# Kctd12b (similar to potassium channel tetramerisation domain containing 12b), Rattus norvegicus

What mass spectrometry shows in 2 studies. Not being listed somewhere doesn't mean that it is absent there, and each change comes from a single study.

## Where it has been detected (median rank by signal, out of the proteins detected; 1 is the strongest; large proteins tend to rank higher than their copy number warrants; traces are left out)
right ventricle [no. 2400 of 5300 (1 study)]
left ventricle [no. 2400 of 5400 (1 study)]
left atrium [no. 2700 of 5600 (1 study)]
right atrium [no. 2800 of 5700 (1 study)]
glomerulus [no. 2900 of 6200 (1 study)]

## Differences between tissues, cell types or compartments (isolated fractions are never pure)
Rattus norvegicus; tubules vs glomeruli, after ex vivo perifusion: 8.3× lower (n=3)